**alkA, DNA-3-methyladenine glycosylase 2 in Escherichia coli**

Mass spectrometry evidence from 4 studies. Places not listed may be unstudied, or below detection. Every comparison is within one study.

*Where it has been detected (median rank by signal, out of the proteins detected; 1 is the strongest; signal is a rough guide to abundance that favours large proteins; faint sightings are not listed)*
- cultured cells; no. 1500 of 2400 (2 studies, 1200 to 1700)
- biofilm; no. 1500 of 2400 (1 study)

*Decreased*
- hfq deletion vs wild type — Escherichia coli K-12 MG1655 cells grown in Gutnick minimal medium and nitrogen-starved for 24 h — 1.6x (n=3)
- 5x rnpA49 amplification vs rnpA49 parent, both at 40 C — Escherichia coli K-12 MG1655 cultures — 1.4x (n=2)